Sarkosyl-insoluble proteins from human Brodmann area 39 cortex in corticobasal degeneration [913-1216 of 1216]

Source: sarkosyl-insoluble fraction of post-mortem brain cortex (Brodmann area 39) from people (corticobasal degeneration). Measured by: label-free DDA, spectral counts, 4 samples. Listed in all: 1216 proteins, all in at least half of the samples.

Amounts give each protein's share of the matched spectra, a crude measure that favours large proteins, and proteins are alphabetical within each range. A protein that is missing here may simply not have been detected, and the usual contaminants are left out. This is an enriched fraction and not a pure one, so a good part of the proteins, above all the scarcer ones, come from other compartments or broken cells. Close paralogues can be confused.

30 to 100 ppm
- ABRAXAS2 (BRISC complex subunit Abraxas 2) [Q15018]
- ACAD8 (Isobutyryl-CoA dehydrogenase, mitochondrial) [Q9UKU7]
- ACADSB (Short/branched chain specific acyl-CoA dehydrogenase, mitochondrial) [P45954]
- ACTBL2 (Beta-actin-like protein 2) [Q562R1]
- ADO (2-aminoethanethiol dioxygenase) [Q96SZ5]
- AGT (Angiotensinogen) [P01019]
- AHNAK2 (Protein AHNAK2) [Q8IVF2]
- AIFM1 (Apoptosis-inducing factor 1, mitochondrial) [O95831]
- AK3 (GTP:AMP phosphotransferase AK3, mitochondrial) [Q9UIJ7]
- ALDH1A2 (Retinal dehydrogenase 2) [O94788]
- AMER2 (APC membrane recruitment protein 2) [Q8N7J2]
- AQP1 (Aquaporin-1) [P29972]
- ARF5 (ADP-ribosylation factor 5) [P84085]
- ARHGAP1 (Rho GTPase-activating protein 1) [Q07960]
- ATP5F1EP2 (ATP synthase subunit epsilon-like protein, mitochondrial) [Q5VTU8]
- ATP6V0D1 (V-type proton ATPase subunit d 1) [P61421]
- ATP6V1F (V-type proton ATPase subunit F) [Q16864]
- ATRN (Attractin) [O75882]
- B2M (Beta-2-microglobulin) [P61769]
- C1QA (Complement C1q subcomponent subunit A) [P02745]
- CANX (Calnexin) [P27824]
- CAP2 (Adenylyl cyclase-associated protein 2) [P40123]
- CCT2 (T-complex protein 1 subunit beta) [P78371]
- CD200 (OX-2 membrane glycoprotein) [P41217]
- CES1 (Liver carboxylesterase 1) [P23141]
- CFB (Complement factor B) [P00751]
- CLIC4 (Chloride intracellular channel protein 4) [Q9Y696]
- CLIP1 (CAP-Gly domain-containing linker protein 1) [P30622]
- CLIP2 (CAP-Gly domain-containing linker protein 2) [Q9UDT6]
- CMBL (Carboxymethylenebutenolidase homolog) [Q96DG6]
- CNN1 (Calponin-1) [P51911]
- CNTNAP2 (Contactin-associated protein-like 2) [Q9UHC6]
- COL1A1 (Collagen alpha-1(I) chain) [P02452]
- COL1A2 (Collagen alpha-2(I) chain) [P08123]
- COPS4 (COP9 signalosome complex subunit 4) [Q9BT78]
- COX4I1 (Cytochrome c oxidase subunit 4 isoform 1, mitochondrial) [P13073]
- CPM (Carboxypeptidase M) [P14384]
- CPNE6 (Copine-6) [O95741]
- CRIP2 (Cysteine-rich protein 2) [P52943]
- CTNNA3 (Catenin alpha-3) [Q9UI47]
- CTSH (Pro-cathepsin H) [P09668]
- CTTN (Src substrate cortactin) [Q14247]
- CUL1 (Cullin-1) [Q13616]
- CYFIP1 (Cytoplasmic FMR1-interacting protein 1) [Q7L576]
- DCTN1 (Dynactin subunit 1) [Q14203]
- DCTN2 (Dynactin subunit 2) [Q13561]
- DDX17 (Probable ATP-dependent RNA helicase DDX17) [Q92841]
- DLG1 (Disks large homolog 1) [Q12959]
- DLG2 (Disks large homolog 2) [Q15700]
- DNM1 (Dynamin-1) [Q05193]
- DYNC1I2 (Cytoplasmic dynein 1 intermediate chain 2) [Q13409]
- DYNC1LI2 (Cytoplasmic dynein 1 light intermediate chain 2) [O43237]
- ECI1 (Enoyl-CoA delta isomerase 1, mitochondrial) [P42126]
- EEF1B2 (Elongation factor 1-beta) [P24534]
- EEF1D (Elongation factor 1-delta) [P29692]
- ELAVL4 (ELAV-like protein 4) [P26378]
- EMILIN1 (EMILIN-1) [Q9Y6C2]
- EPB41 (Protein 4.1) [P11171]
- ERH (Enhancer of rudimentary homolog) [P84090]
- FBLN1 (Fibulin-1) [P23142]
- FUBP1 (Far upstream element-binding protein 1) [Q96AE4]
- GALNS (N-acetylgalactosamine-6-sulfatase) [P34059]
- GNS (N-acetylglucosamine-6-sulfatase) [P15586]
- GPRIN1 (G protein-regulated inducer of neurite outgrowth 1) [Q7Z2K8]
- GPS1 (COP9 signalosome complex subunit 1) [Q13098]
- GUSB (Beta-glucuronidase) [P08236]
- GYG2 (Glycogenin-2) [O15488]
- H1-0 (Histone H1.0) [P07305]
- HADHA (Trifunctional enzyme subunit alpha, mitochondrial) [P40939]
- HADHB (Trifunctional enzyme subunit beta, mitochondrial) [P55084]
- HARS1 (Histidine--tRNA ligase, cytoplasmic) [P12081]
- HINT2 (Adenosine 5'-monophosphoramidase HINT2) [Q9BX68]
- HNMT (Histamine N-methyltransferase) [P50135]
- HNRNPM (Heterogeneous nuclear ribonucleoprotein M) [P52272]
- HNRNPU (Heterogeneous nuclear ribonucleoprotein U) [Q00839]
- HPCAL1 (Hippocalcin-like protein 1) [P37235]
- HSD17B8 ((3R)-3-hydroxyacyl-CoA dehydrogenase) [Q92506]
- HSPB1 (Heat shock protein beta-1) [P04792]
- IDH3B (Isocitrate dehydrogenase [NAD] subunit beta, mitochondrial) [O43837]
- IFITM1 (Interferon-induced transmembrane protein 1) [P13164]
- IGHV6-1 (Immunoglobulin heavy variable 6-1) [A0A0B4J1U7]
- IGKV1-6 (Immunoglobulin kappa variable 1-6) [A0A0C4DH72]
- IGKV3-7 (Probable non-functional immunoglobulin kappa variable 3-7) [A0A075B6H7]
- IGKV3D-11 (Immunoglobulin kappa variable 3D-11) [A0A0A0MRZ8]
- IGKV4-1 (Immunoglobulin kappa variable 4-1) [P06312]
- IGLV1-47 (Immunoglobulin lambda variable 1-47) [P01700]
- IGLV3-9 (Immunoglobulin lambda variable 3-9) [A0A075B6K5]
- INPP5A (Inositol polyphosphate-5-phosphatase A) [Q14642]
- KLK6 (Kallikrein-6) [Q92876]
- KPNB1 (Importin subunit beta-1) [Q14974]
- KYAT3 (Kynurenine--oxoglutarate transaminase 3) [Q6YP21]
- LGALSL (Galectin-related protein) [Q3ZCW2]
- LHPP (Phospholysine phosphohistidine inorganic pyrophosphate phosphatase) [Q9H008]
- LMNA (Prelamin-A/C) [P02545]
- LSM2 (U6 snRNA-associated Sm-like protein LSm2) [Q9Y333]
- LSM3 (U6 snRNA-associated Sm-like protein LSm3) [P62310]
- LSM8 (U6 snRNA-associated Sm-like protein LSm8) [O95777]
- LYZ (Lysozyme C) [P61626]
- MAN2B1 (Lysosomal alpha-mannosidase) [O00754]
- MAOB (Amine oxidase [flavin-containing] B) [P27338]
- MAP6D1 (MAP6 domain-containing protein 1) [Q9H9H5]
- MAPRE1 (Microtubule-associated protein RP/EB family member 1) [Q15691]
- MATR3 (Matrin-3) [P43243]
- MCTS1 (Malignant T-cell-amplified sequence 1) [Q9ULC4]
- MPST (3-mercaptopyruvate sulfurtransferase) [P25325]
- MRPL15 (Large ribosomal subunit protein uL15m) [Q9P015]
- MRPL37 (Large ribosomal subunit protein mL37) [Q9BZE1]
- MRPL43 (Large ribosomal subunit protein mL43) [Q8N983]
- MRPL45 (Large ribosomal subunit protein mL45) [Q9BRJ2]
- MRPL49 (Large ribosomal subunit protein mL49) [Q13405]
- MYADM (Myeloid-associated differentiation marker) [Q96S97]
- MYL6 (Myosin light polypeptide 6) [P60660]
- MYO5A (Unconventional myosin-Va) [Q9Y4I1]
- NAE1 (NEDD8-activating enzyme E1 regulatory subunit) [Q13564]
- NAMPT (Nicotinamide phosphoribosyltransferase) [P43490]
- NAPRT (Nicotinate phosphoribosyltransferase) [Q6XQN6]
- NDRG4 (Protein NDRG4) [Q9ULP0]
- NEBL (Nebulette) [O76041]
- NECAP1 (Adaptin ear-binding coat-associated protein 1) [Q8NC96]
- NEDD8 (Ubiquitin-like protein NEDD8) [Q15843]
- NIPSNAP1 (Protein NipSnap homolog 1) [Q9BPW8]
- NIPSNAP2 (Protein NipSnap homolog 2) [O75323]
- NME3 (Nucleoside diphosphate kinase 3) [Q13232]
- NMT1 (Glycylpeptide N-tetradecanoyltransferase 1) [P30419]
- NPC2 (NPC intracellular cholesterol transporter 2) [P61916]
- NPTN (Neuroplastin) [Q9Y639]
- NUCKS1 (Nuclear ubiquitous casein and cyclin-dependent kinase substrate 1) [Q9H1E3]
- NUDC (Nuclear migration protein nudC) [Q9Y266]
- NUDT21 (Cleavage and polyadenylation specificity factor subunit 5) [O43809]
- OAT (Ornithine aminotransferase, mitochondrial) [P04181]
- OPALIN (Opalin) [Q96PE5]
- OPLAH (5-oxoprolinase) [O14841]
- PAFAH1B3 (Platelet-activating factor acetylhydrolase IB subunit alpha1) [Q15102]
- PARP4 (Protein mono-ADP-ribosyltransferase PARP4) [Q9UKK3]
- PCBP1 (Poly(rC)-binding protein 1) [Q15365]
- PCLO (Protein piccolo) [Q9Y6V0]
- PDIA3 (Protein disulfide-isomerase A3) [P30101]
- PDIA6 (Protein disulfide-isomerase A6) [Q15084]
- PEF1 (Peflin) [Q9UBV8]
- PFDN2 (Prefoldin subunit 2) [Q9UHV9]
- PFKFB2 (6-phosphofructo-2-kinase/fructose-2,6-bisphosphatase 2) [O60825]
- PGAM2 (Phosphoglycerate mutase 2) [P15259]
- PGM2 (Phosphopentomutase) [Q96G03]
- PGM3 (Phosphoacetylglucosamine mutase) [O95394]
- PLCG1 (1-phosphatidylinositol 4,5-bisphosphate phosphodiesterase gamma-1) [P19174]
- PLXNA4 (Plexin-A4) [Q9HCM2]
- PNO1 (RNA-binding protein PNO1) [Q9NRX1]
- PPIF (Peptidyl-prolyl cis-trans isomerase F, mitochondrial) [P30405]
- PPM1B (Protein phosphatase 1B) [O75688]
- PPP1R2B (Protein phosphatase inhibitor 2 family member B) [Q6NXS1]
- PPP2R2A (Serine/threonine-protein phosphatase 2A 55 kDa regulatory subunit B alpha isoform) [P63151]
- PPT1 (Palmitoyl-protein thioesterase 1) [P50897]
- PRELP (Prolargin) [P51888]
- PSMD2 (26S proteasome non-ATPase regulatory subunit 2) [Q13200]
- PSME4 (Proteasome activator complex subunit 4) [Q14997]
- RBP4 (Retinol-binding protein 4) [P02753]
- REEP5 (Receptor expression-enhancing protein 5) [Q00765]
- ROCK2 (Rho-associated protein kinase 2) [O75116]
- RPL12 (Large ribosomal subunit protein uL11) [P30050]
- RPL18 (Large ribosomal subunit protein eL18) [Q07020]
- RPL3 (Large ribosomal subunit protein uL3) [P39023]
- RPL35 (Large ribosomal subunit protein uL29) [P42766]
- RPL4 (Large ribosomal subunit protein uL4) [P36578]
- RPL6 (Large ribosomal subunit protein eL6) [Q02878]
- RPLP2 (Large ribosomal subunit protein P2) [P05387]
- RPS14 (Small ribosomal subunit protein uS11) [P62263]
- RPS16 (Small ribosomal subunit protein uS9) [P62249]
- RPS6 (Small ribosomal subunit protein eS6) [P62753]
- SEMA7A (Semaphorin-7A) [O75326]
- SERBP1 (SERPINE1 mRNA-binding protein 1) [Q8NC51]
- SERPING1 (Plasma protease C1 inhibitor) [P05155]
- SGSH (N-sulphoglucosamine sulphohydrolase) [P51688]
- SH3GL3 (Endophilin-A3) [Q99963]
- SLC12A5 (Solute carrier family 12 member 5) [Q9H2X9]
- SLC17A7 (Vesicular glutamate transporter 1) [Q9P2U7]
- SLC44A2 (Choline transporter-like protein 2) [Q8IWA5]
- SPP1 (Osteopontin) [P10451]
- SPTBN2 (Spectrin beta chain, non-erythrocytic 2) [O15020]
- SRSF2 (Serine/arginine-rich splicing factor 2) [Q01130]
- STS (Steryl-sulfatase) [P08842]
- SULT4A1 (Sulfotransferase 4A1) [Q9BR01]
- SV2B (Synaptic vesicle glycoprotein 2B) [Q7L1I2]
- SYN3 (Synapsin-3) [O14994]
- SYP (Synaptophysin) [P08247]
- TBC1D10B (TBC1 domain family member 10B) [Q4KMP7]
- TBC1D31 (TBC1 domain family member 31) [Q96DN5]
- TBCA (Tubulin-specific chaperone A) [O75347]
- TFG (Protein TFG) [Q92734]
- TIPRL (TIP41-like protein) [O75663]
- TMEM106B (Transmembrane protein 106B) [Q9NUM4]
- TMSB4X (Thymosin beta-4) [P62328]
- TOM1L2 (TOM1-like protein 2) [Q6ZVM7]
- TPD52 (Tumor protein D52) [P55327]
- TSPAN7 (Tetraspanin-7) [P41732]
- TTYH1 (Protein tweety homolog 1) [Q9H313]
- UBE2O ((E3-independent) E2 ubiquitin-conjugating enzyme) [Q9C0C9]
- UBQLN2 (Ubiquilin-2) [Q9UHD9]
- VARS1 (Valine--tRNA ligase) [P26640]
- VAT1 (Synaptic vesicle membrane protein VAT-1 homolog) [Q99536]
- VDAC1 (Non-selective voltage-gated ion channel VDAC1) [P21796]
- WASF1 (Actin-binding protein WASF1) [Q92558]
- WASL (Actin nucleation-promoting factor WASL) [O00401]
- WDR1 (WD repeat-containing protein 1) [O75083]
- WDR44 (WD repeat-containing protein 44) [Q5JSH3]
- WIPF3 (WAS/WASL-interacting protein family member 3) [A6NGB9]
- YKT6 (Synaptobrevin homolog YKT6) [O15498]

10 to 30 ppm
- ACYP1 (Acylphosphatase-1) [P07311]
- ADAM23 (Disintegrin and metalloproteinase domain-containing protein 23) [O75077]
- ADSS2 (Adenylosuccinate synthetase isozyme 2) [P30520]
- AKR1C1 (Aldo-keto reductase family 1 member C1) [Q04828]
- ALDH1A3 (Retinaldehyde dehydrogenase 3) [P47895]
- AP1B1 (AP-1 complex subunit beta-1) [Q10567]
- AP3B2 (AP-3 complex subunit beta-2) [Q13367]
- ARGLU1 (Arginine and glutamate-rich protein 1) [Q9NWB6]
- ARPP19 (cAMP-regulated phosphoprotein 19) [P56211]
- ATG7 (Ubiquitin-like modifier-activating enzyme ATG7) [O95352]
- BCAM (Basal cell adhesion molecule) [P50895]
- BGN (Biglycan) [P21810]
- BUB3 (Mitotic checkpoint protein BUB3) [O43684]
- CADPS (Calcium-dependent secretion activator 1) [Q9ULU8]
- CALR (Calreticulin) [P27797]
- CARMIL2 (Capping protein, Arp2/3 and myosin-I linker protein 2) [Q6F5E8]
- CLDND1 (Claudin domain-containing protein 1) [Q9NY35]
- CLIC1 (Chloride intracellular channel protein 1) [O00299]
- CLINT1 (Clathrin interactor 1) [Q14677]
- CLYBL (Citramalyl-CoA lyase, mitochondrial) [Q8N0X4]
- COL12A1 (Collagen alpha-1(XII) chain) [Q99715]
- CPNE3 (Copine-3) [O75131]
- CTBP1 (C-terminal-binding protein 1) [Q13363]
- CUL2 (Cullin-2) [Q13617]
- CUL5 (Cullin-5) [Q93034]
- DARS1 (Aspartate--tRNA ligase, cytoplasmic) [P14868]
- DBNL (Drebrin-like protein) [Q9UJU6]
- DDX39A (ATP-dependent RNA helicase DDX39A) [O00148]
- DDX6 (Probable ATP-dependent RNA helicase DDX6) [P26196]
- DKK3 (Dickkopf-related protein 3) [Q9UBP4]
- DUSP3 (Dual specificity protein phosphatase 3) [P51452]
- ETHE1 (Persulfide dioxygenase ETHE1, mitochondrial) [O95571]
- FXYD6 (FXYD domain-containing ion transport regulator 6) [Q9H0Q3]
- GAMT (Guanidinoacetate N-methyltransferase) [Q14353]
- GCA (Grancalcin) [P28676]
- GCLC (Glutamate--cysteine ligase catalytic subunit) [P48506]
- GLDC (Glycine dehydrogenase (decarboxylating), mitochondrial) [P23378]
- GNAI3 (Guanine nucleotide-binding protein G(i) subunit alpha-3) [P08754]
- GPR37L1 (G-protein coupled receptor 37-like 1) [O60883]
- HBG2 (Hemoglobin subunit gamma-2) [P69892]
- HINT3 (Adenosine 5'-monophosphoramidase HINT3) [Q9NQE9]
- HNRNPA2B1 (Heterogeneous nuclear ribonucleoproteins A2/B1) [P22626]
- HSD17B10 (3-hydroxyacyl-CoA dehydrogenase type-2) [Q99714]
- HSD17B4 (Peroxisomal multifunctional enzyme type 2) [P51659]
- HSP90B1 (Endoplasmin) [P14625]
- HSPA4L (Heat shock 70 kDa protein 4L) [O95757]
- HSPG2 (Basement membrane-specific heparan sulfate proteoglycan core protein) [P98160]
- HTRA2 (Serine protease HTRA2, mitochondrial) [O43464]
- IGLV8-61 (Immunoglobulin lambda variable 8-61) [A0A075B6I0]
- ILF2 (Interleukin enhancer-binding factor 2) [Q12905]
- ITIH1 (Inter-alpha-trypsin inhibitor heavy chain H1) [P19827]
- KGD4 (Alpha-ketoglutarate dehydrogenase component 4) [P82909]
- KNG1 (Kininogen-1) [P01042]
- MRPL39 (Large ribosomal subunit protein mL39) [Q9NYK5]
- MRPL41 (Large ribosomal subunit protein mL41) [Q8IXM3]
- MRPL9 (Large ribosomal subunit protein bL9m) [Q9BYD2]
- NDUFV2 (NADH dehydrogenase [ubiquinone] flavoprotein 2, mitochondrial) [P19404]
- NECAB2 (N-terminal EF-hand calcium-binding protein 2) [Q7Z6G3]
- NHLRC2 (NHL repeat-containing protein 2) [Q8NBF2]
- OGDHL (2-oxoglutarate dehydrogenase-like, mitochondrial) [Q9ULD0]
- OLFM1 (Noelin) [Q99784]
- OPA1 (Dynamin-like GTPase OPA1, mitochondrial) [O60313]
- ORM2 (Alpha-1-acid glycoprotein 2) [P19652]
- P0DOX6 (Immunoglobulin mu heavy chain)
- PDXK (Pyridoxal kinase) [O00764]
- PGAM5 (Serine/threonine-protein phosphatase PGAM5, mitochondrial) [Q96HS1]
- PLEKHG7 (Pleckstrin homology domain-containing family G member 7) [Q6ZR37]
- PPP1R1B (Protein phosphatase 1 regulatory subunit 1B) [Q9UD71]
- PRKCG (Protein kinase C gamma type) [P05129]
- PSMD3 (26S proteasome non-ATPase regulatory subunit 3) [O43242]
- PSME1 (Proteasome activator complex subunit 1) [Q06323]
- RAB2B (Ras-related protein Rab-2B) [Q8WUD1]
- RAB4B (Ras-related protein Rab-4B) [P61018]
- RAP1GDS1 (Rap1 GTPase-GDP dissociation stimulator 1) [P52306]
- RBBP5 (Retinoblastoma-binding protein 5) [Q15291]
- RPH3A (Rabphilin-3A) [Q9Y2J0]
- RPL15 (Large ribosomal subunit protein eL15) [P61313]
- RPL5 (Large ribosomal subunit protein uL18) [P46777]
- RPS12 (Small ribosomal subunit protein eS12) [P25398]
- RPS18 (Small ribosomal subunit protein uS13) [P62269]
- RPS4X (Small ribosomal subunit protein eS4, X isoform) [P62701]
- RTN3 (Reticulon-3) [O95197]
- SEPTIN10 (Septin-10) [Q9P0V9]
- SGTB (Small glutamine-rich tetratricopeptide repeat-containing protein beta) [Q96EQ0]
- SLC3A2 (Amino acid transporter heavy chain SLC3A2) [P08195]
- SNRPA1 (U2 small nuclear ribonucleoprotein A') [P09661]
- SNRPF (Small nuclear ribonucleoprotein F) [P62306]
- SRRM1 (Serine/arginine repetitive matrix protein 1) [Q8IYB3]
- SRSF11 (Serine/arginine-rich splicing factor 11) [Q05519]
- SRSF6 (Serine/arginine-rich splicing factor 6) [Q13247]
- TBCB (Tubulin-folding cofactor B) [Q99426]
- TCOF1 (Treacle protein) [Q13428]
- TGFBI (Transforming growth factor-beta-induced protein ig-h3) [Q15582]
- TPD52L2 (Tumor protein D54) [O43399]
- TST (Thiosulfate sulfurtransferase) [Q16762]
- USP7 (Ubiquitin carboxyl-terminal hydrolase 7) [Q93009]
- VPS29 (Vacuolar protein sorting-associated protein 29) [Q9UBQ0]
- VPS35 (Vacuolar protein sorting-associated protein 35) [Q96QK1]